# Gallus gallus CRIP2 – Uncharacterized protein

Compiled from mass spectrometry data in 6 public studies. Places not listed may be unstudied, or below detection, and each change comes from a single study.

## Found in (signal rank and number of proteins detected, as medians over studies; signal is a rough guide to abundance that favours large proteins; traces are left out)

- brain | #400 of 6300 (1 study)
- liver | #620 of 5300 (1 study)
- bursa of Fabricius (Gallus gallus with Reticuloendotheliosis virus) | #1000 of 5600 (1 study)
- chondrogenic micromass culture | #2400 of 5900 (1 study)
- midbrain | #3900 of 5800 (1 study)

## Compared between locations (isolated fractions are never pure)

- Gallus gallus embryo cells; migrasomes (collagen) vs cell body: 1.4x higher (n=3)